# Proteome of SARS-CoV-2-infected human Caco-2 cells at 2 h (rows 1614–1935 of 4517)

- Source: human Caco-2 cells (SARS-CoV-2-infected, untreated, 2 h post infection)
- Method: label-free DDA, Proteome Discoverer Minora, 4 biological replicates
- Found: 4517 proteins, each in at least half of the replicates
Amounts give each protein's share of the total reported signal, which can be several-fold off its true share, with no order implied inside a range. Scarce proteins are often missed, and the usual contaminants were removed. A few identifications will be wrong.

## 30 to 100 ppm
- ABCC4, ATP-binding cassette sub-family C member 4
- ABCF2, ATP-binding cassette sub-family F member 2
- ACOT9, Acyl-coenzyme A thioesterase 9, mitochondrial
- ACSL4, Long-chain-fatty-acid--CoA ligase 4
- ADAM10, Disintegrin and metalloproteinase domain-containing protein 10
- ADNP, Activity-dependent neuroprotector homeobox protein
- AGFG1, Arf-GAP domain and FG repeat-containing protein 1
- AKR1B1, Aldo-keto reductase family 1 member B1
- AKR1C3, Aldo-keto reductase family 1 member C3
- ALG5, Dolichyl-phosphate beta-glucosyltransferase
- ANKHD1, Ankyrin repeat and KH domain-containing protein 1
- AP2A1, AP-2 complex subunit alpha-1
- AP3D1, AP-3 complex subunit delta-1
- AP3S1, AP-3 complex subunit sigma-1
- APOBEC3B, DNA dC->dU-editing enzyme APOBEC-3B
- ARF6, ADP-ribosylation factor 6
- ARFIP1, Arfaptin-1
- ARHGAP5, Rho GTPase-activating protein 5
- ARL6IP5, PRA1 family protein 3
- ARPC1A, Actin-related protein 2/3 complex subunit 1A
- ARPC5, Actin-related protein 2/3 complex subunit 5
- ARSL, Arylsulfatase L
- ASPH, Aspartyl/asparaginyl beta-hydroxylase
- ATP5MF, ATP synthase F(0) complex subunit f, mitochondrial
- ATP6V1C1, V-type proton ATPase subunit C 1
- BAIAP2L1, BAR/IMD domain-containing adapter protein 2-like 1
- BANF1, Barrier-to-autointegration factor
- BCAT2, Branched-chain-amino-acid aminotransferase, mitochondrial
- BPNT1, 3'(2'),5'-bisphosphate nucleotidase 1
- BST2, Bone marrow stromal antigen 2
- BTF3L4, Transcription factor BTF3 homolog 4
- CALD1, Caldesmon
- CARM1, Histone-arginine methyltransferase CARM1
- CCDC124, Coiled-coil domain-containing protein 124
- CCNB1, G2/mitotic-specific cyclin-B1
- CD276, CD276 antigen
- CD55, Complement decay-accelerating factor
- CD59, CD59 glycoprotein
- CD74, HLA class II histocompatibility antigen gamma chain
- CDC123, Translation initiation factor eIF2 assembly protein
- CDC23, Cell division cycle protein 23 homolog
- CDK2, Cyclin-dependent kinase 2
- CELF1, CUGBP Elav-like family member 1
- CHCHD2, Coiled-coil-helix-coiled-coil-helix domain-containing protein 2
- CHLSN, Protein cholesin
- CHMP1A, Charged multivesicular body protein 1a
- CIAO1, Probable cytosolic iron-sulfur protein assembly protein CIAO1
- CIT, Citron Rho-interacting kinase
- CLPTM1, Putative lipid scramblase CLPTM1
- CNBP, CCHC-type zinc finger nucleic acid binding protein
- COIL, Coilin
- COPS5, COP9 signalosome complex subunit 5
- COX7A2, Cytochrome c oxidase subunit 7A2, mitochondrial
- COX7C, Cytochrome c oxidase subunit 7C, mitochondrial
- CRAT, Carnitine O-acetyltransferase
- CRNKL1, Crooked neck-like protein 1
- CSTF2, Cleavage stimulation factor subunit 2
- CTBP1, C-terminal-binding protein 1
- CUL3, Cullin-3
- CYBA, Cytochrome b-245 light chain
- CYP27A1, Sterol 26-hydroxylase, mitochondrial
- DCUN1D5, DCN1-like protein 5
- DDX41, Probable ATP-dependent RNA helicase DDX41
- DHX30, ATP-dependent RNA helicase DHX30
- DNAJA3, DnaJ homolog subfamily A member 3, mitochondrial
- DNAJC2, DnaJ homolog subfamily C member 2
- DNAJC3, DnaJ homolog subfamily C member 3
- DNAJC5, DnaJ homolog subfamily C member 5
- DRG2, Developmentally-regulated GTP-binding protein 2
- DYNC1LI1, Cytoplasmic dynein 1 light intermediate chain 1
- DYNC1LI2, Cytoplasmic dynein 1 light intermediate chain 2
- DYNLL1, Dynein light chain 1, cytoplasmic
- DYNLL2, Dynein light chain 2, cytoplasmic
- DYNLRB1, Dynein light chain roadblock-type 1
- EBP, 3-beta-hydroxysteroid-Delta(8),Delta(7)-isomerase
- EEF1E1, Eukaryotic translation elongation factor 1 epsilon-1
- EFHD2, EF-hand domain-containing protein D2
- EIF1, Eukaryotic translation initiation factor 1
- EIF2B1, Translation initiation factor eIF2B subunit alpha
- EIF2B4, Translation initiation factor eIF2B subunit delta
- ENDOD1, Endonuclease domain-containing 1 protein
- ENOPH1, Enolase-phosphatase E1
- ENSA, Alpha-endosulfine
- ERAL1, GTPase Era, mitochondrial
- EXOSC3, Exosome complex component RRP40
- FASTKD2, FAST kinase domain-containing protein 2, mitochondrial
- FDFT1, Squalene synthase
- FKBP1A, Peptidyl-prolyl cis-trans isomerase FKBP1A
- FKBP2, Peptidyl-prolyl cis-trans isomerase FKBP2
- FLOT1, Flotillin-1
- FLOT2, Flotillin-2
- GAK, Cyclin-G-associated kinase
- GALNT3, Polypeptide N-acetylgalactosaminyltransferase 3
- GGH, Gamma-glutamyl hydrolase
- GHITM, Growth hormone-inducible transmembrane protein
- GLB1, Beta-galactosidase
- GLUL, Glutamine synthetase
- GMDS, GDP-mannose 4,6 dehydratase
- GNAI3, Guanine nucleotide-binding protein G(i) subunit alpha-3
- GNB1, Guanine nucleotide-binding protein G(I)/G(S)/G(T) subunit beta-1
- GNL2, Nucleolar GTP-binding protein 2
- GOLGB1, Golgin subfamily B member 1
- GPS1, COP9 signalosome complex subunit 1
- GTF3C4, General transcription factor 3C polypeptide 4
- GTPBP1, GTP-binding protein 1
- HDGFL2, Hepatoma-derived growth factor-related protein 2
- HEXA, Beta-hexosaminidase subunit alpha
- HEXIM1, Protein HEXIM1
- HINT2, Adenosine 5'-monophosphoramidase HINT2
- HIP1R, Huntingtin-interacting protein 1-related protein
- HMGCL, Hydroxymethylglutaryl-CoA lyase, mitochondrial
- HNMT, Histamine N-methyltransferase
- HPDL, 4-hydroxyphenylpyruvate dioxygenase-like protein
- HSD17B11, Estradiol 17-beta-dehydrogenase 11
- HTRA2, Serine protease HTRA2, mitochondrial
- IDH3G, Isocitrate dehydrogenase [NAD] subunit gamma, mitochondrial
- ISYNA1, Inositol-3-phosphate synthase 1
- ITGA2, Integrin alpha-2
- ITPA, Inosine triphosphate pyrophosphatase
- KIF11, Kinesin-like protein KIF11
- KLC1, Kinesin light chain 1
- KPNA1, Importin subunit alpha-5
- KYAT3, Kynurenine--oxoglutarate transaminase 3
- LAMTOR3, Ragulator complex protein LAMTOR3
- LANCL1, Glutathione S-transferase LANCL1
- LLGL1, Lethal(2) giant larvae protein homolog 1
- LSM6, U6 snRNA-associated Sm-like protein LSm6
- LSM7, U6 snRNA-associated Sm-like protein LSm7
- MAD2L1, Mitotic spindle assembly checkpoint protein MAD2A
- MAGED2, Melanoma-associated antigen D2
- MAP2K1, Dual specificity mitogen-activated protein kinase kinase 1
- MAPK14, Mitogen-activated protein kinase 14
- MAPK3, Mitogen-activated protein kinase 3
- MCMBP, Mini-chromosome maintenance complex-binding protein
- ME2, NAD-dependent malic enzyme, mitochondrial
- METAP2, Methionine aminopeptidase 2
- MGMT, Methylated-DNA--protein-cysteine methyltransferase
- MIPEP, Mitochondrial intermediate peptidase
- MOV10, Helicase MOV-10
- MPHOSPH10, U3 small nucleolar ribonucleoprotein protein MPP10
- MRPL16, Large ribosomal subunit protein uL16m
- MRPL17, Large ribosomal subunit protein bL17m
- MRPL24, Large ribosomal subunit protein uL24m
- MRPL3, Large ribosomal subunit protein uL3m
- MRPL38, Large ribosomal subunit protein mL38
- MRPL40, Large ribosomal subunit protein mL40
- MRPL41, Large ribosomal subunit protein mL41
- MRPL43, Large ribosomal subunit protein mL43
- MRPL50, Large ribosomal subunit protein mL50
- MRPS25, Small ribosomal subunit protein mS25
- MRPS26, Small ribosomal subunit protein mS26
- MRPS28, Small ribosomal subunit protein bS1m
- MRPS30, Large ribosomal subunit protein mL65
- MRPS6, Small ribosomal subunit protein bS6m
- MRRF, Ribosome-recycling factor, mitochondrial
- MT-ATP6, ATP synthase F(0) complex subunit a
- MT-ATP8, ATP synthase F(0) complex subunit 8
- MTDH, Protein LYRIC
- MTX2, Metaxin-2
- MVD, Diphosphomevalonate decarboxylase
- MYCBP, c-Myc-binding protein
- MYO18A, Unconventional myosin-XVIIIa
- NAALAD2, N-acetylated-alpha-linked acidic dipeptidase 2
- NAE1, NEDD8-activating enzyme E1 regulatory subunit
- NAPG, Gamma-soluble NSF attachment protein
- NCBP2, Nuclear cap-binding protein subunit 2
- NCOA5, Nuclear receptor coactivator 5
- NCSTN, Nicastrin
- NDUFA13, NADH dehydrogenase [ubiquinone] 1 alpha subcomplex subunit 13
- NDUFA2, NADH dehydrogenase [ubiquinone] 1 alpha subcomplex subunit 2
- NDUFA8, NADH dehydrogenase [ubiquinone] 1 alpha subcomplex subunit 8
- NDUFAB1, Acyl carrier protein, mitochondrial
- NDUFV2, NADH dehydrogenase [ubiquinone] flavoprotein 2, mitochondrial
- NELFB, Negative elongation factor B
- NHLRC2, NHL repeat-containing protein 2
- NIPSNAP2, Protein NipSnap homolog 2
- NMD3, 60S ribosomal export protein NMD3
- NOC3L, Nucleolar complex protein 3 homolog
- NOC4L, Nucleolar complex protein 4 homolog
- NOL11, Nucleolar protein 11
- NOL6, Nucleolar protein 6
- NOP14, Nucleolar protein 14
- NOP16, Nucleolar protein 16
- NPLOC4, Nuclear protein localization protein 4 homolog
- NSA2, Ribosome biogenesis protein NSA2 homolog
- NT5C2, Cytosolic purine 5'-nucleotidase
- NT5DC1, 5'-nucleotidase domain-containing protein 1
- NUCB2, Nucleobindin-2
- NUDCD1, NudC domain-containing protein 1
- NUDCD2, NudC domain-containing protein 2
- NUP153, Nuclear pore complex protein Nup153
- NUP210, Nuclear pore membrane glycoprotein 210
- NUP43, Nucleoporin Nup43
- NUP88, Nuclear pore complex protein Nup88
- OSGEPL1, tRNA N6-adenosine threonylcarbamoyltransferase, mitochondrial
- OXA1L, Mitochondrial inner membrane protein OXA1L
- PAK1, Serine/threonine-protein kinase PAK 1
- PALM2AKAP2, PALM2-AKAP2 fusion protein
- PCYT2, Ethanolamine-phosphate cytidylyltransferase
- PEG10, Retrotransposon-derived protein PEG10
- PFDN1, Prefoldin subunit 1
- PGRMC2, Membrane-associated progesterone receptor component 2
- PHPT1, 14 kDa phosphohistidine phosphatase
- PLAA, Phospholipase A-2-activating protein
- PLCB3, 1-phosphatidylinositol 4,5-bisphosphate phosphodiesterase beta-3
- PLCG1, 1-phosphatidylinositol 4,5-bisphosphate phosphodiesterase gamma-1
- PLIN2, Perilipin-2
- PLOD1, Procollagen-lysine,2-oxoglutarate 5-dioxygenase 1
- PLOD3, Multifunctional procollagen lysine hydroxylase and glycosyltransferase LH3
- PM20D2, Xaa-Arg dipeptidase
- POLR1C, DNA-directed RNA polymerases I and III subunit RPAC1
- PPIG, Peptidyl-prolyl cis-trans isomerase G
- PPIL1, Peptidyl-prolyl cis-trans isomerase-like 1
- PPM1B, Protein phosphatase 1B
- PPP1CB, Serine/threonine-protein phosphatase PP1-beta catalytic subunit
- PPP1R12A, Protein phosphatase 1 regulatory subunit 12A
- PPP1R2, Protein phosphatase inhibitor 2
- PQBP1, Polyglutamine-binding protein 1
- PRKAA1, 5'-AMP-activated protein kinase catalytic subunit alpha-1
- PRMT3, Protein arginine N-methyltransferase 3
- PRPSAP2, Phosphoribosyl pyrophosphate synthase-associated protein 2
- PRRC2A, Protein PRRC2A
- PSMD9, 26S proteasome non-ATPase regulatory subunit 9
- PTK7, Inactive tyrosine-protein kinase 7
- PTPN11, Tyrosine-protein phosphatase non-receptor type 11
- PUS1, Pseudouridylate synthase 1 homolog
- PXN, Paxillin
- PYM1, Partner of Y14 and mago
- RAB18, Ras-related protein Rab-18
- RAB21, Ras-related protein Rab-21
- RAB3GAP1, Rab3 GTPase-activating protein catalytic subunit
- RAC1, Ras-related C3 botulinum toxin substrate 1
- RACGAP1, Rac GTPase-activating protein 1
- RANBP3, Ran-binding protein 3
- RAVER1, Ribonucleoprotein PTB-binding 1
- RBM3, RNA-binding protein 3
- RBM4, RNA-binding protein 4
- RBM47, RNA-binding protein 47
- REXO4, RNA exonuclease 4
- RFC1, Replication factor C subunit 1
- RFC5, Replication factor C subunit 5
- RHOT2, Mitochondrial Rho GTPase 2
- RHPN2, Rhophilin-2
- RNF114, E3 ubiquitin-protein ligase RNF114
- RNMT, mRNA cap guanine-N(7) methyltransferase
- RPAP3, RNA polymerase II-associated protein 3
- RPF2, Ribosome production factor 2 homolog
- RPIA, Ribose-5-phosphate isomerase
- RPL7L1, Ribosomal protein uL30-like
- RPP30, Ribonuclease P protein subunit p30
- RPS6KA1, Ribosomal protein S6 kinase alpha-1
- RTKN, Rhotekin
- RTN4IP1, NAD(P)H oxidoreductase RTN4IP1, mitochondrial
- S100A6, Protein S100-A6
- SAP18, Histone deacetylase complex subunit SAP18
- SAP30BP, SAP30-binding protein
- SAR1B, Small COPII coat GTPase SAR1B
- SCCPDH, Saccharopine dehydrogenase-like oxidoreductase
- SCRN2, Secernin-2
- SEC11A, Signal peptidase complex catalytic subunit SEC11A
- SEC22B, Vesicle-trafficking protein SEC22b
- SEC61A1, Protein transport protein Sec61 subunit alpha isoform 1
- SEH1L, Nucleoporin SEH1
- SELENBP1, Methanethiol oxidase
- SF3B4, Splicing factor 3B subunit 4
- SFXN3, Sideroflexin-3
- SIN3A, Paired amphipathic helix protein Sin3a
- SLC26A2, Sulfate transporter
- SLC35A4, SLC35A4 upstream open reading frame protein
- SLC4A1AP, Kanadaptin
- SLC7A5, Large neutral amino acids transporter small subunit 1
- SMARCC2, SWI/SNF complex subunit SMARCC2
- SMNDC1, Survival of motor neuron-related-splicing factor 30
- SMYD5, Protein-lysine N-trimethyltransferase SMYD5
- SNRPB2, U2 small nuclear ribonucleoprotein B''
- SNX27, Sorting nexin-27
- SPATA20, Spermatogenesis-associated protein 20
- SPTLC2, Serine palmitoyltransferase 2
- SRP9, Signal recognition particle 9 kDa protein
- STAMBP, STAM-binding protein
- STK24, Serine/threonine-protein kinase 24
- STOM, Stomatin
- SYMPK, Symplekin
- SYNGR2, Synaptogyrin-2
- SYNJ2BP, Synaptojanin-2-binding protein
- TATDN1, Deoxyribonuclease TATDN1
- TBCB, Tubulin-folding cofactor B
- TBL1XR1, F-box-like/WD repeat-containing protein TBL1XR1
- THOC2, THO complex subunit 2
- THOC3, THO complex subunit 3
- THUMPD1, THUMP domain-containing protein 1
- TIGAR, Fructose-2,6-bisphosphatase TIGAR
- TMA7, Translation machinery-associated protein 7
- TMCO1, Calcium load-activated calcium channel
- TMEM109, Voltage-gated monoatomic cation channel TMEM109
- TMX2, Thioredoxin-related transmembrane protein 2
- TNS3, Tensin-3
- TPD52, Tumor protein D52
- TRMT6, tRNA (adenine(58)-N(1))-methyltransferase non-catalytic subunit TRM6
- TXNDC12, Thioredoxin domain-containing protein 12
- TXNDC9, Thioredoxin domain-containing protein 9
- UBE4A, Ubiquitin conjugation factor E4 A
- UBFD1, Ubiquitin domain-containing protein UBFD1
- UBXN7, UBX domain-containing protein 7
- UFC1, Ubiquitin-fold modifier-conjugating enzyme 1
- UFD1, Ubiquitin recognition factor in ER-associated degradation protein 1
- UFL1, E3 UFM1-protein ligase 1
- UGT2A3, UDP-glucuronosyltransferase 2A3
- UGT8, 2-hydroxyacylsphingosine 1-beta-galactosyltransferase
- UTP15, U3 small nucleolar RNA-associated protein 15 homolog
- UTP20, Small subunit processome component 20 homolog
- UTP4, U3 small nucleolar RNA-associated protein 4 homolog
- VAMP3, Vesicle-associated membrane protein 3
- WDR77, Methylosome protein WDR77
- WDR82, WD repeat-containing protein 82
- YAP1, Transcriptional coactivator YAP1
- YKT6, Synaptobrevin homolog YKT6
- ZC3H14, Zinc finger CCCH domain-containing protein 14
- ZC3HAV1, Zinc finger CCCH-type antiviral protein 1
- ZC3HAV1L, Zinc finger CCCH-type antiviral protein 1-like
- ZNF207, BUB3-interacting and GLEBS motif-containing protein ZNF207
- ZRANB2, Zinc finger Ran-binding domain-containing protein 2